# Cgn (Cingulin) in Mus musculus

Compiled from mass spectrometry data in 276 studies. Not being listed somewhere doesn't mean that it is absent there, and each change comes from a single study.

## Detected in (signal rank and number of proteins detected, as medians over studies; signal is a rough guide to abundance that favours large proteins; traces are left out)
- colon epithelium (Mus musculus with Citrobacter rodentium) [no. 91 of 6300 (1 study)]
- alveolar type 2 cells [no. 91 of 3700 (1 study)]
- type II pneumocytes [no. 180 of 1600 (1 study)]
- Hepa 1-6 cells [no. 420 of 7800 (1 study)]
- MH22a cells [no. 490 of 6300 (1 study)]
- late 2-cell embryo [no. 540 of 5200 (2 studies, 500 to 570)]
- late 1-cell embryo [no. 540 of 5200 (2 studies, 480 to 610)]
- colon epithelial cells [no. 520 of 4700 (5 studies, 160 to 930)]
- orthotopic ovarian tumor [no. 240 of 930 (1 study)]
- MII oocytes [no. 590 of 5200 (2 studies, 550 to 630)]
- mIMCD-3 cells [no. 590 of 5100 (2 studies, 550 to 640)]
- colonic mucus [no. 340 of 1500 (1 study)]
- full-grown oocytes [no. 500 of 3200 (2 studies, 350 to 640)]
- mini-oocytes [no. 710 of 6000 (1 study)]
- lung tumor [no. 690 of 5500 (1 study)]
- LM3 cells [no. 710 of 5800 (1 study)]
- distal colon [no. 760 of 6000 (1 study)]
- ileum [no. 790 of 6100 (1 study)]
- kidney medullary cells [no. 660 of 4200 (1 study)]
- intestinal organoids [no. 690 of 4600 (3 studies, 570 to 1500)]
- proximal colon [no. 820 of 5900 (1 study)]
- pancreatic cancer cells [no. 930 of 7100 (1 study)]
- hepatocytes [no. 810 of 5300 (4 studies, 360 to 1900)]
- lung [no. 870 of 5400 (20 studies, middle half 390 to 1100)]
- intestinal crypts [no. 730 of 3800 (2 studies, 410 to 1000)]
- intestine [no. 950 of 6000 (4 studies, 300 to 1300)]
- sublingual gland [no. 770 of 3900 (1 study)]
- blastocyst [no. 810 of 4300 (4 studies, 780 to 1100)]
- colon absorptive progenitor cells [no. 520 of 1600 (1 study)]
- submandibular gland [no. 810 of 3900 (1 study)]
- germinal vesicle oocytes [no. 810 of 3800 (2 studies, 600 to 1000)]
- colon crypt stem cells [no. 530 of 1600 (1 study)]
- MIN6 cells [no. 990 of 5600 (2 studies, 91 to 1900)]
- colon enterocytes [no. 530 of 1500 (1 study)]
- small intestine epithelium [no. 900 of 4200 (2 studies, 760 to 1000)]
- iKras PDAC cells [no. 990 of 5100 (1 study)]
- oocytes [no. 640 of 2000 (7 studies, 170 to 3700)]
- large intestine [no. 1200 of 7300 (1 study)]
- hepatoma cells [no. 1400 of 8600 (1 study)]
- trachea [no. 530 of 1300 (1 study)]
- testis [no. 1100 of 5500 (8 studies, middle half 530 to 1500)]
- metaphase II oocytes [no. 620 of 1600 (1 study)]
- 4-cell embryo [no. 640 of 1700 (4 studies, 600 to 1000)]
- cecum [no. 1000 of 4200 (1 study)]
- pancreatic epithelial cells [no. 1100 of 5400 (1 study)]
- mammary tumor cells [no. 820 of 2700 (1 study)]
- small intestine [no. 1200 of 6000 (2 studies, 760 to 1700)]
- pancreatic cancer organoids [no. 1200 of 5100 (1 study)]
- colon (Mus musculus with Citrobacter rodentium) [no. 1100 of 4700 (1 study)]
- 1-cell embryo [no. 750 of 2000 (2 studies, 670 to 830)]
- intestinal epithelial cells [no. 1500 of 7300 (1 study)]
- 8-cell embryo [no. 770 of 1900 (4 studies, 640 to 1400)]
- colon secretory progenitor cells [no. 600 of 1100 (1 study)]
- spermatocytes [no. 1500 of 7000 (1 study)]
- lung fibroblasts [no. 1500 of 7100 (1 study)]
- morula [no. 1100 of 3300 (3 studies, 980 to 1500)]
- reprogrammed hepatocytes [no. 1200 of 3800 (1 study)]
- embryo [no. 1400 of 5400 (2 studies, 1200 to 1700)]
- liver [no. 1400 of 4900 (82 studies, middle half 770 to 1800)]
- gastric epithelial cells [no. 1300 of 4400 (1 study)]
- colon tuft cells [no. 580 of 830 (1 study)]
- small cell lung cancer cells [no. 1600 of 5700 (1 study)]
- 2-cell embryo [no. 900 of 1800 (2 studies, 630 to 1200)]
- renal proximal tubule cells [no. 950 of 2000 (1 study)]
- AML12 cells [no. 1400 of 4100 (3 studies, 530 to 1600)]
- jejunum [no. 1500 of 4500 (4 studies, 500 to 2700)]
- kidney glomerulus [no. 2000 of 8800 (1 study)]
- pancreas [no. 2000 of 7400 (2 studies, 1800 to 2300)]
- lacrimal gland [no. 940 of 1500 (1 study)]
- primary hepatocytes [no. 1700 of 4900 (2 studies, 920 to 2600)]
- round spermatids [no. 1800 of 5200 (1 study)]
- MEF cells [no. 1800 of 5100 (1 study)]
- colon [no. 1500 of 3400 (11 studies, middle half 1100 to 1800)]
- muscle-tendon junction [no. 1500 of 3400 (1 study)]
- RIL-175 cells [no. 1200 of 1900 (1 study)]
- GT1-7 cells [no. 1800 of 4200 (1 study)]
- stomach [no. 2600 of 7700 (3 studies, 1800 to 3600)]
- kidney [no. 2300 of 5800 (18 studies, middle half 2100 to 2800)]
- oocytes and preimplantation embryos [no. 1600 of 2600 (1 study)]
- pancreatic islets [no. 2700 of 7200 (4 studies, 1200 to 3000)]
- glomerulus [no. 2100 of 4100 (2 studies, 1600 to 2500)]
- Paneth cells (Mus musculus with Salmonella enterica) [no. 2200 of 4600 (1 study)]
- CGR8 cells [no. 2500 of 6000 (1 study)]
- cortical neurons [no. 3000 of 8600 (1 study)]
- Paneth cells [no. 2200 of 4600 (1 study)]
- fetal liver HSPCs [no. 2000 of 3800 (1 study)]
- lung adenocarcinoma cells [no. 2500 of 5500 (1 study)]
- spermatogonia [no. 2600 of 5900 (2 studies, 2100 to 3100)]
- posterior presomitic mesoderm [no. 2900 of 7400 (1 study)]
- tendon [no. 2100 of 3600 (1 study)]
- mammary xenograft tumor (Homo sapiens with Mus musculus) [no. 3100 of 8100 (1 study)]
- back skin [no. 2100 of 3600 (1 study)]
- embryonic stem cells [no. 2600 of 5200 (13 studies, middle half 1500 to 2800)]
- gastruloids [no. 2600 of 5000 (1 study)]
- ovary [no. 3100 of 6900 (2 studies, 1000 to 5100)]
- cortical thymic epithelial cells [no. 2000 of 2900 (1 study)]
- head [no. 2900 of 5800 (1 study)]
- paw skin [no. 3200 of 6900 (2 studies, 3200 to 3300)]
- retina [no. 3300 of 6100 (2 studies, 1600 to 5000)]
- thymus [no. 3800 of 8000 (1 study)]
- somites [no. 3800 of 7500 (1 study)]
- embryo head [no. 3800 of 7400 (1 study)]
- kidney tubules [no. 3500 of 6100 (2 studies, 3400 to 3500)]
- podocytes [no. 3800 of 7400 (1 study)]
- anterior presomitic mesoderm [no. 4200 of 7500 (1 study)]
- glomeruli [no. 4900 of 9700 (1 study)]
- hypothalamus [no. 4000 of 6300 (1 study)]
- gonadal adipose tissue [no. 4300 of 6400 (1 study)]
- brain endothelial cells [no. 4300 of 6400 (2 studies, 3600 to 5100)]
- IMG microglial cells [no. 5400 of 8300 (1 study)]

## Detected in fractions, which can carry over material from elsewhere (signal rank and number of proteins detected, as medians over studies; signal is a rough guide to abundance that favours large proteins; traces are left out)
- epiblast stem cells, chromatin [no. 240 of 4000 (1 study)]
- liver, post-nuclear supernatant [no. 240 of 3800 (1 study)]
- liver, extracellular matrix [no. 230 of 2800 (1 study)]
- prostate dorsolateral lobe, extracellular matrix [no. 160 of 1200 (1 study)]
- pancreas, soluble fraction [no. 460 of 4000 (1 study)]
- iKras PDAC cells, RNA-bound proteins (OOPS interface) [no. 340 of 2200 (1 study)]
- embryonic stem cells, mitotic chromosomes [no. 410 of 3100 (1 study)]
- lung, insoluble fraction [no. 360 of 2000 (1 study)]
- lung, soluble fraction [no. 370 of 1900 (1 study)]
- lung, nuclear extract [no. 840 of 7400 (1 study)]
- liver, nuclear extract [no. 840 of 6500 (1 study)]
- primary hepatocytes, culture medium [no. 770 of 2900 (1 study)]
- embryonic stem cells, chromatin [no. 1000 of 4200 (3 studies, 480 to 1600)]
- embryonic stem cells, nucleus [no. 1100 of 4900 (2 studies, 360 to 1900)]
- stem cells, chromatin [no. 1200 of 4600 (1 study)]
- liver, cytoplasm [no. 1900 of 6600 (1 study)]

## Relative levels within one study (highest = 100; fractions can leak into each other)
- liver 100, kidney 41, brain 16
- late 1-cell embryo 100, late 2-cell embryo 99, MII oocytes 96, 4-cell embryo 90, down to blastocyst 48
- liver 100, kidney 48, brain 23
- liver 100, small intestine 87, lung 85, large intestine 63, down to brain 6
- paw skin 100, dorsal spinal cord 7
- fractions of neural stem cells: nucleus 100, cytosol 7, whole 7
- posterior presomitic mesoderm 100, somites 48, anterior presomitic mesoderm 39
- fractions of 4T1 cells: blebbisomes 100, large extracellular vesicles 95, 2800 g pellet 74, motile vesicles 46, down to small extracellular vesicles 14

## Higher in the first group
- brain of C57BL/6J mice | 4 weeks vs 1 week of age | 4× (n=9)
- mouse embryonic stem cells (E14TG2a) differentiated towards epiblast-like cells | 24 h of epiblast-like cell induction vs untreated | 6.1× (n=4)
- mouse embryonic stem cells (E14TG2a) differentiated towards epiblast-like cells | 48 h of epiblast-like cell induction vs untreated | 41× (n=4)
- mouse embryonic stem cells (E14TG2a) differentiated towards epiblast-like cells | 72 h of epiblast-like cell induction vs untreated | 100× (n=4)
- mouse E14Tg2a embryonic stem cells | serum/LIF steady state vs 2iL ground state | 13× (n=3)
- mouse E14Tg2a embryonic stem cells | epiblast-like stem cells (72 h) vs 2iL ground state | 25× (n=3)
- mouse E14Tg2a embryonic stem cells | 2iL to serum/LIF for 1 day vs 2iL | 3.8× (n=3)
- mouse E14Tg2a embryonic stem cells | 2iL to serum/LIF for 3 days vs 2iL | 17× (n=3)
- mouse E14Tg2a embryonic stem cells | 2iL to serum/LIF for 7 days vs 2iL | 28× (n=3)
- female 1.8 XX mouse embryonic stem cells | XO vs XX wild type | 4.2× (n=6)
- female 1.8 XX mouse embryonic stem cells | Klhl13 and Dusp9 heterozygous deletion vs XX wild type | 2.2× (n=6)
- intestinal epithelial cells isolated from the colon of mice | wild-type Citrobacter rodentium infection vs uninfected | 1.3× (n=2)
- kidney of adult mice | unilateral ureteral obstruction vs sham operation | 1.7× (n=5)
- mitochondria isolated from liver of adult C3H/HeJ mice | DEN-induced tumor vs nontumor tissue of DEN-treated mice | 4.6× (n=9)
- quiescent primary lung fibroblasts from mice, grown to confluence in culture | 450 mOsm/l medium vs 350 mOsm/l control, both at 37 °C | 1.3× (n=2)
- mouse embryonic fibroblast (MEF) cells | osmotic stress (sucrose 450 mosm/L, 24 h) vs control medium, both mock transfected | 1.6× (n=5)
- oocytes isolated from mouse ovaries | postnatal day 5 vs day 2 | 11× (n=6)
- oocytes isolated from mouse ovaries | postnatal day 10 vs day 5 | 1.6× (n=6)
- sorted male germ cells from mouse testis | round spermatids vs late diplotene spermatocytes | 11× (n=3)
- testis of six-week-old male C57 mice | NHWD870 (4 mg/kg, 3 weeks) vs untreated | 1.5× (n=3)
- 24 h urine collections from adult LRP2(fl/fl);apoE-Cre mice | proximal tubule megalin deletion vs Cre-negative control, before cardiac arrest and CPR | 7.2× (n=2)

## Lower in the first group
- mouse embryonic fibroblasts and early iPSC colonies during reprogramming with Yamanaka factors | CYLD-deficient vs wild-type, day 4 of reprogramming | 2.9× (n=3)
- mouse embryonic fibroblasts | CLPP siRNA vs control, both treated with 1.5 mM IMT for 48 h | 1.5× (n=4)
- 46C mouse embryonic stem cells | 2i + LIF medium vs serum + LIF medium | 2.2× (n=2)
- mouse embryonic stem cell-derived gastruloids | 96 h vs 0 h | 1.8× (n=3)
- mouse embryonic stem cell-derived gastruloids | 120 h vs 0 h | 1.8× (n=3)
- mouse embryonic stem cell-derived gastruloids | 48 h vs 0 h | 2.1× (n=3)
- mouse embryonic stem cell-derived gastruloids | 72 h vs 0 h | 3.6× (n=3)
- liver of mice | liver-specific Lonp1 knockout vs wild type | 1.7× (n=3)
- lung tissue of mice | bleomycin vs saline, in Vcan heterozygous mice | 2× (n=3)
- lung of adult C57BL/6J mice | bleomycin (21 days) vs PBS, in wild type | 1.4× (n=3)
- mouse MBEC4 brain microvascular endothelial cells | low arginine vs normal arginine medium, both with DMSO | 1.9× (n=3)
- oocyte-like cells (mini-oocytes) induced in culture from mouse embryonic stem cells vs fully grown oocytes collected from ovaries of mice | 4F mini-oocytes (day 21) vs in vivo fully grown oocytes | 2.6× (n=3)
- oocyte-like cells (mini-oocytes) induced in culture from mouse embryonic stem cells vs fully grown oocytes collected from ovaries of mice | 8F mini-oocytes (day 21) vs in vivo fully grown oocytes | 2.7× (n=3)
- primary hepatocytes isolated from liver of adult male C57BL/6NTac mice and 2D-cultured vs liver of adult male C57BL/6NTac mice | 24 h 2D culture of primary hepatocytes vs whole liver | 3.2× (n=8)
- back skin of adult mice | imiquimod with vehicle gel vs vehicle gel only | 2.2× (n=6)
- sorted male germ cells from mouse testis | zygotene vs leptotene spermatocytes | 3.8× (n=3)

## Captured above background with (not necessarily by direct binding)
- streptavidin pull-downs of biotinylated proteins from mouse im-PSC-C2 pancreatic fibroblasts | BirA*-palladin proximity labelling vs BirA* control | quantified only in Palladin bait (n=3)
- streptavidin pull-downs of biotinylated proteins from mouse im-PSC-C2 pancreatic fibroblasts | BirA*-ponsin proximity labelling vs BirA* alone | quantified only in Ponsin bait (n=3)
- streptavidin pull-downs of biotinylated proteins from mouse im-PSC-C2 pancreatic fibroblasts | BirA*-TRIP6 proximity labelling vs BirA* alone | quantified only in TRIP6 bait (n=3)
- chromatin immunoprecipitates from formaldehyde-crosslinked kidney of C57BL/6N mice | CLOCK pull-down vs IgG control, ZT4 | 3.4× (n=4)
- chromatin immunoprecipitates from formaldehyde-crosslinked lung of C57BL/6N mice | HOXA5 pull-down vs IgG control | 2.4× (n=4)
- anti-FLAG pull-downs from conditionally immortalized mouse podocytes (hsMPs) expressing 3XFLAG-tagged protein | 3XFLAG-YAP pull-down vs 3XFLAG-Ruby pull-down | quantified only in YAP bait (n=5)
- anti-FLAG pull-downs from conditionally immortalized mouse podocytes (hsMPs) expressing 3XFLAG-tagged protein | 3XFLAG-TAZ pull-down vs 3XFLAG-Ruby pull-down | quantified only in TAZ bait (n=5)

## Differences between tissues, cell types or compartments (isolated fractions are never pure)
- extracellular vesicles from mouse 4T1 breast cancer cells | MoVes vs small EVs | 3.6× higher (n=3)
- extracellular vesicles from mouse 4T1 breast cancer cells | MoVes vs large EVs | 2.4× lower (n=3)
- Mus musculus | distal vs proximal colon epithelium | 2.2× lower (n=4)
- FACS-sorted cells from mouse embryonic stem cell-derived gastruloids | BFP-positive vs reporter-negative cells | 2.8× higher (n=3)
- FACS-sorted cells from mouse embryonic stem cell-derived gastruloids | RFP-positive vs reporter-negative cells | 4× higher (n=3)
- Mus musculus | kidney vs brain | 2.5× higher (n=2)
- Mus musculus | kidney vs brain | 2× higher (n=2)
- Mus musculus nuclear extract | kidney vs liver, ZT4 | 4.7× lower (n=3)
- Mus musculus nuclear extract | kidney vs liver, ZT7 | 3.4× lower (n=3)
- Mus musculus nuclear extract | kidney vs liver, ZT10 | 3.2× lower (n=3)
- Mus musculus | liver vs brain | 6.2× higher (n=2)
- Mus musculus | liver vs brain | 4.3× higher (n=2)
- Mus musculus nuclear extract | lung vs liver, ZT10 | 2.3× higher (n=3)
- mouse neural stem cells | nucleus vs whole cell input | 14× higher (n=4)
- mouse neural stem cells | nucleus vs cytosol | 13× higher (n=4)

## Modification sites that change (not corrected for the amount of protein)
- S114 phosphorylation (P59242): quiescent primary lung fibroblasts from mice, grown to confluence in culture | 450 mOsm/l medium vs 350 mOsm/l control, both at 37 °C | 1.4× higher (n=2)
- S1163 and/or S1164 phosphorylation (P59242): mouse NMuMG mammary epithelial cells stably expressing the indicated construct | full-length Fgfr2 overexpression vs GFP | 1.6× lower (n=4)
- S1163 and/or S1164 phosphorylation (P59242): mouse NMuMG mammary epithelial cells stably expressing the indicated construct | Fgfr2 lacking exon 18 overexpression vs GFP | 2.4× lower (n=4)
- S1163 and/or S1164 phosphorylation (P59242): mouse NMuMG mammary epithelial cells stably expressing the indicated construct | Fgfr2 lacking exon 18 fused to Bicc1 vs full-length Fgfr2 fused to Bicc1 | 1.7× lower (n=3)
- S131 phosphorylation (P59242): mouse embryonic stem cells (E14TG2a) differentiated towards epiblast-like cells | 72 h of epiblast-like cell induction vs untreated | 19× higher (n=4)
- S131 phosphorylation (P59242): mouse NMuMG mammary epithelial cells stably expressing the indicated construct | Fgfr2 lacking exon 18 overexpression vs GFP | 2.8× lower (n=4)
- S134 phosphorylation (P59242): mouse embryonic stem cells (E14TG2a) differentiated towards epiblast-like cells | 72 h of epiblast-like cell induction vs untreated | 15× higher (n=4)
- S134 phosphorylation (P59242): mouse embryonic stem cells grown in SILAC medium | etoposide (0.5 µM, 4 h) vs untreated | 1.9× higher (n=2)
- S142 phosphorylation (P59242): mouse embryonic stem cells grown in SILAC medium | etoposide (0.5 µM, 4 h) vs untreated | 4.6× lower (n=2)
- S147 phosphorylation (P59242): mouse NMuMG mammary epithelial cells stably expressing the indicated construct | full-length Fgfr2 overexpression vs GFP | 1.7× lower (n=4)
- S250 phosphorylation (P59242): mouse NMuMG mammary epithelial cells stably expressing the indicated construct | Fgfr2 lacking exon 18 overexpression vs GFP | quantified only in GFP control (n=4)
- S326 phosphorylation (P59242): liver of mice | long-acting glucagon analogue vs vehicle, chow diet | 2.1× higher (n=4)
- S326 and/or S339 phosphorylation (P59242): quiescent primary lung fibroblasts from mice, grown to confluence in culture | 450 mOsm/l medium vs 350 mOsm/l control, both at 37 °C | 1.5× higher (n=2)
- S339 phosphorylation (P59242): mouse embryonic stem cells grown in SILAC medium | etoposide (0.5 µM, 4 h) vs untreated | 1.5× lower (n=2)
- S445 phosphorylation (P59242): liver of adult male fasted mice with inducible hepatocyte-specific Lkb1 deletion or Cre-negative Lkb1 flox littermate controls | hepatocyte Lkb1 knockout vs wild type, fasted | quantified only in WT fasted (n=4)
- S445 phosphorylation (P59242): quiescent primary lung fibroblasts from mice, grown to confluence in culture | 450 mOsm/l medium vs 350 mOsm/l control, both at 37 °C | 1.5× higher (n=2)
- S445 phosphorylation (P59242): mouse NMuMG mammary epithelial cells stably expressing the indicated construct | full-length Fgfr2 overexpression vs GFP | 1.6× lower (n=4)
- S445 phosphorylation (P59242): mouse NMuMG mammary epithelial cells stably expressing the indicated construct | Fgfr2 lacking exon 18 overexpression vs GFP | 3.1× lower (n=4)
- S445 phosphorylation (P59242): mouse NMuMG mammary epithelial cells stably expressing the indicated construct | Fgfr2 lacking exon 18 vs full-length Fgfr2 | 1.8× lower (n=4)
- S445 phosphorylation (P59242): mouse NMuMG mammary epithelial cells stably expressing the indicated construct | Fgfr2 lacking exon 18 fused to Bicc1 vs full-length Fgfr2 fused to Bicc1 | 1.7× lower (n=3)
- S84 phosphorylation (P59242): mouse embryonic stem cells (E14TG2a) differentiated towards epiblast-like cells | 72 h of epiblast-like cell induction vs untreated | 9× higher (n=4)
- S84 phosphorylation (P59242): mouse embryonic stem cells grown in SILAC medium | etoposide (0.5 µM, 4 h) vs untreated | 1.6× lower (n=2)
- S84 phosphorylation (P59242): quiescent primary lung fibroblasts from mice, grown to confluence in culture | 32 °C vs 37 °C, both in 350 mOsm/l medium | 1.4× higher (n=2)
- Y307 phosphotyrosine (P59242): mouse NMuMG mammary epithelial cells stably expressing the indicated construct | Fgfr2 lacking exon 18 vs full-length Fgfr2 | 4.7× lower (n=3)
- Y45 phosphotyrosine (P59242): mouse NMuMG mammary epithelial cells stably expressing the indicated construct | Fgfr2 lacking exon 18 vs full-length Fgfr2 | 3× lower (n=3)
- Y99 phosphotyrosine (P59242): mouse NMuMG mammary epithelial cells stably expressing the indicated construct | Fgfr2 lacking exon 18 vs full-length Fgfr2 | 4.4× lower (n=3)